**STUB1, STIP1 homology and U-box containing protein 1 in Chlorocebus sabaeus**

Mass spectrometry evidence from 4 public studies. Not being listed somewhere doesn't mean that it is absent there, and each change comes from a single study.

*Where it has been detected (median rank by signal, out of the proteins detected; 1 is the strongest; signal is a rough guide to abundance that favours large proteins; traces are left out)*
* Vero E6 cells: no. 1700 of 5100 (2 studies, 510 to 2900)
* COS-7 cells: no. 2600 of 7900 (1 study)
* Vero E6 cells (Chlorocebus sabaeus with Severe acute respiratory syndrome coronavirus 2): no. 2000 of 4400 (3 studies, 620 to 2700)